## Rattus norvegicus Akr1a1, Aldo-keto reductase family 1 member A1

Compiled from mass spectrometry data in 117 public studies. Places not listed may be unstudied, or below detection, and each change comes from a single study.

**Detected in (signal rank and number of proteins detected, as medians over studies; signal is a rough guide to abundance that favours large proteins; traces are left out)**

  kidney: rank 19 of 4000 (6 studies, 10 to 31)
  kidney tubules: rank 74 of 5900 (1 study)
  Sertoli cells: rank 110 of 4400 (1 study)
  glomerulus: rank 150 of 6200 (1 study)
  INS-1 cells: rank 150 of 5000 (1 study)
  neurointermediate lobe of pituitary: rank 190 of 7400 (2 studies, 180 to 190)
  urine: rank 99 of 1900 (1 study)
  INS-1E cells: rank 190 of 6300 (2 studies, 110 to 260)
  spermatocytes: rank 170 of 4300 (1 study)
  NR8383 cells: rank 160 of 3700 (2 studies, 120 to 200)
  spermatids: rank 180 of 4200 (1 study)
  cardiac fibroblasts: rank 150 of 2800 (1 study)
  NR8383 macrophages: rank 110 of 1300 (1 study)
  cortical neurons: rank 190 of 3300 (2 studies, 160 to 230)
  primary hepatocytes: rank 160 of 2200 (1 study)
  liver: rank 200 of 3000 (14 studies, middle half 170 to 260)
  INS-1 832/13 cells: rank 210 of 3200 (1 study)
  cerebellar white matter: rank 260 of 4900 (1 study)
  trigeminal ganglion: rank 280 of 4800 (1 study)
  PC12 cells: rank 240 of 3600 (3 studies, 200 to 740)
  cultured neuronal cells: rank 330 of 6300 (1 study)
  cochlea: rank 200 of 2000 (1 study)
  spinal cord: rank 330 of 5500 (4 studies, 190 to 460)
  cerebellum molecular layer: rank 330 of 5100 (1 study)
  visual cortex: rank 200 of 1900 (1 study)
  cardiomyocytes: rank 280 of 3500 (4 studies, 230 to 540)
  ovary: rank 240 of 2400 (1 study)
  bronchoalveolar lavage fluid: rank 110 of 470 (1 study)
  astrocytes: rank 240 of 2200 (2 studies)
  medial amygdala: rank 340 of 4500 (1 study)
  lung: rank 380 of 5100 (3 studies, 380 to 470)
  testis: rank 290 of 3000 (4 studies, 220 to 310)
  bone marrow mesenchymal stromal cells: rank 470 of 7300 (1 study)
  brain: rank 330 of 3200 (9 studies, middle half 300 to 430)
  heart primordium: rank 510 of 7200 (1 study)
  cerebrospinal fluid: rank 190 of 990 (1 study)
  medial prefrontal cortex: rank 410 of 4500 (1 study)
  hippocampus: rank 410 of 4000 (11 studies, middle half 330 to 460)
  frontal cortex: rank 500 of 5800 (2 studies, 480 to 520)
  colon: rank 280 of 1800 (1 study)
  lateral septum: rank 430 of 3800 (1 study)
  oligodendrocyte precursor cells: rank 420 of 3400 (1 study)
  neocortex: rank 460 of 3300 (1 study)
  primitive heart tube: rank 680 of 7100 (1 study)
  nucleus accumbens: rank 630 of 5900 (2 studies, 400 to 860)
  spleen: rank 420 of 2600 (1 study)
  right atrium: rank 650 of 5700 (1 study)
  left atrium: rank 660 of 5600 (1 study)
  prostate: rank 560 of 3900 (1 study)
  retina: rank 210 of 520 (2 studies, 190 to 220)
  thymus: rank 570 of 3800 (1 study)
  liver microtissues: rank 290 of 880 (1 study)
  RCS cells: rank 580 of 3400 (1 study)
  spinal dorsal horn: rank 430 of 1700 (1 study)
  left ventricle: rank 780 of 5400 (1 study)
  C6 cells: rank 350 of 1100 (2 studies, 340 to 360)
  right ventricle: rank 670 of 3200 (2 studies, 640 to 700)
  plantaris muscle: rank 410 of 1100 (1 study)
  cardiomyocyte-neuron co-culture: rank 620 of 2500 (1 study)
  heart ventricle: rank 590 of 2100 (1 study)
  heart left ventricle: rank 750 of 3400 (3 studies, 530 to 900)
  heart: rank 830 of 4000 (11 studies, middle half 660 to 1000)
  skeletal muscle: rank 680 of 2600 (2 studies, 660 to 700)
  muscle: rank 630 of 1400 (1 study)
  ependymal cells: rank 600 of 1100 (1 study)
  submandibular gland: rank 1400 of 4700 (1 study)
  biotube graft: rank 810 of 1600 (1 study)
  atrial cardiomyocytes: rank 1800 of 4400 (1 study)

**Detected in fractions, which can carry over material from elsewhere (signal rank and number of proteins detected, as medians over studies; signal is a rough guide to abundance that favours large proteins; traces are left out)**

  outer renal cortex, depleted of abundant proteins: rank 3 of 1500 (1 study)
  juxtamedullary renal cortex, depleted of abundant proteins: rank 5 of 1500 (1 study)
  INS-1E cells, cytoplasm: rank 86 of 6800 (1 study)
  NR8383 macrophages, culture medium: rank 72 of 540 (1 study)
  prefrontal cortex, synaptosol: rank 93 of 850 (1 study)
  cultured neuronal cells, culture medium: rank 210 of 2900 (1 study)
  NR8383 cells, culture medium: rank 89 of 450 (1 study)
  hippocampus, synaptoneurosomes: rank 260 of 3800 (1 study)
  prefrontal cortex, non-synaptic mitochondria: rank 140 of 960 (1 study)
  prefrontal cortex, cytosol: rank 150 of 1200 (2 studies, 150 to 160)
  primary hepatocytes, culture medium: rank 120 of 720 (1 study)
  neonatal ventricular myocytes, culture medium: rank 150 of 620 (1 study)
  cultured neurons, membranes: rank 380 of 2300 (1 study)
  striatum, membranes: rank 440 of 2400 (1 study)
  frontal cortex, synaptosomes: rank 760 of 6700 (1 study)
  PC12 cells, culture medium: rank 380 of 1600 (2 studies, 310 to 450)
  liver, microsomes: rank 760 of 5400 (1 study)
  cardiomyocytes, membranes and myofilaments: rank 410 of 1500 (1 study)
  hippocampus, synaptosomes: rank 580 of 2100 (1 study)

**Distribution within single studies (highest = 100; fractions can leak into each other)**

  kidney 100, liver 26, testis 9, brain 8, down to heart 3
  kidney 100, testis 10, lung 8, skeletal muscle 4
  kidney 100, liver 18, testis 9, brain 7
  fractions of INS-1E cells: cytoplasm 100, whole 29, membranes 1, nucleus 1

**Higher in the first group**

  heart tissue of rats | myocardial infarction vs sham operation, 15 days after operation | 2.5× (n=3)
  heart tissue of rats | 15 days vs day of myocardial infarction, untreated | 2× (n=3)
  membrane-enriched fraction of rat L6 myoblast cell line differentiated into myotubes | 3 days of differentiation vs undifferentiated myoblasts | 1.5× (n=3)
  membrane-enriched fraction of rat L6 myoblast cell line differentiated into myotubes | 7-day myotubes vs undifferentiated myoblasts | 2× (n=3)
  primary oligodendrocyte precursor cells from neonatal rat cortex, differentiated in culture | 6 days of differentiation vs undifferentiated | 1.7× (n=2)
  rat RCS chondrosarcoma cells | Torin1 vs untreated, Fam134a knockout | 1.6× (n=4)

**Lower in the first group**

  colonic epithelial cells isolated from male Wistar Munich rats | bile acid diet (1% w/w, 10 days) vs control diet | 1.4× (n=5)

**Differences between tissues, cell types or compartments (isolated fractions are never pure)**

  Rattus norvegicus | brain vs liver | 2.5× lower (n=3)
  Rattus norvegicus INS-1E cells | cytoplasm vs total lysate | 2.6× higher (n=3)
  Rattus norvegicus INS-1E cells | membrane fraction vs total lysate | 58× lower (n=3)
  Rattus norvegicus INS-1E cells | nucleus vs total lysate | 52× lower (n=3)
  Rattus norvegicus | kidney vs lung | 15× higher (n=8, technical repeats)
  Rattus norvegicus | kidney vs liver | 5.4× higher (n=3)
  Rattus norvegicus | tubules vs glomeruli, after ex vivo perifusion | 2.4× higher (n=3)
  Rattus norvegicus | liver vs brain | 3× higher (n=8, technical repeats)
  Rattus norvegicus | lung vs kidney | 14× lower (n=4)
  Rattus norvegicus | skeletal muscle vs liver, both fresh frozen | 4.5× lower (n=4)
  Rattus norvegicus | leg muscle vs kidney | 22× lower (n=4)
  Rattus norvegicus | testis vs kidney | 9.8× lower (n=4)
  Rattus norvegicus | testis vs liver | 1.8× lower (n=3)